## TPM1, Tropomyosin alpha-1 chain isoform 4 in Callithrix jacchus [F6YS84]

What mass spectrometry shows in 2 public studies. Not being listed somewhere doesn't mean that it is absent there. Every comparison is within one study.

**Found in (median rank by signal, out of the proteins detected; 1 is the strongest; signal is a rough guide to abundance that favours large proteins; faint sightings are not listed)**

testicular peritubular cells | no. 21 of 2200 (1 study)
testis | no. 280 of 2500 (1 study)

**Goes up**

immortalized marmoset testicular peritubular cells (iMKTPC) in culture; bleomycin (25 µg/ml, 24 h, analysed after 10 days) vs DMSO vehicle: 2.4x (n=4)